== Nicalin (nra-2), Caenorhabditis elegans [A5JYX8] ==

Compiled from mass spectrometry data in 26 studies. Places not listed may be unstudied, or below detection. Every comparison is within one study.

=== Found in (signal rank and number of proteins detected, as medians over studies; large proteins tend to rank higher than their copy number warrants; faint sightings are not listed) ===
  young adult; no. 880 of 4900 (3 studies, 690 to 960)
  intestine; no. 600 of 2100 (1 study)
  L4 larva; no. 890 of 3800 (2 studies, 890 to 900)
  whole animal; no. 1000 of 4700 (4 studies, 800 to 1500)
  whole body; no. 1200 of 5100 (7 studies, 740 to 2400)
  larva; no. 1100 of 3300 (1 study)
  whole organism; no. 1300 of 4100 (6 studies, 890 to 1700)
  gravid adult; no. 1200 of 3400 (1 study)
  adult worm; no. 1000 of 2100 (1 study)
  gonad; no. 1100 of 2500 (1 study)
  dauer larva; no. 1400 of 3100 (1 study)

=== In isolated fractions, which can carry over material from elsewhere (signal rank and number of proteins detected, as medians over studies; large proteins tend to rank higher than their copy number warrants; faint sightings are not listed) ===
  L4 larva, mitochondria; no. 240 of 5900 (1 study)
  whole animal, insoluble fraction; no. 880 of 3900 (1 study)

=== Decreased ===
  single whole adult Caenorhabditis elegans worms; adult day 10 vs adult day 1: 2.1× (n=10)
  single whole adult Caenorhabditis elegans worms; adult day 5 vs adult day 1: 2× (n=11)
  whole adult C. elegans worms; daf-2(e1370) vs wild type, both at day 15 of adulthood: 1.8× (n=4)

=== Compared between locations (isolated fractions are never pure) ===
  Caenorhabditis elegans; gonad vs intestine, single-worm tissue: 3.9× lower (n=6)
  Caenorhabditis elegans; gonad vs intestine, tissue pooled from five worms: 3.5× lower (n=4)
  Caenorhabditis elegans; gonad vs intestine: 4.3× lower (n=3)